Title: SAOUHSC_02464 Lysostaphin in Staphylococcus aureus

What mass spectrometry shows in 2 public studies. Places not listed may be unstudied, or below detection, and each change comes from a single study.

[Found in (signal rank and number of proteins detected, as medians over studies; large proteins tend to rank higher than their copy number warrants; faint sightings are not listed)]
- cultured cells — no. 960 of 1400 (1 study)

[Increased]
- monensin-resistant mutant 1 vs susceptible parent strain [Staphylococcus aureus USA300 JE2 strains grown in Mueller-Hinton broth]: 1.3x (n=2)
- monensin-resistant mutant 2 vs susceptible parent strain [Staphylococcus aureus USA300 JE2 strains grown in Mueller-Hinton broth]: 1.5x (n=2)
- monensin-resistant mutant 3 vs susceptible parent strain [Staphylococcus aureus USA300 JE2 strains grown in Mueller-Hinton broth]: 1.3x (n=2)
- monensin-resistant mutant 4 vs susceptible parent strain [Staphylococcus aureus USA300 JE2 strains grown in Mueller-Hinton broth]: 1.3x (n=2)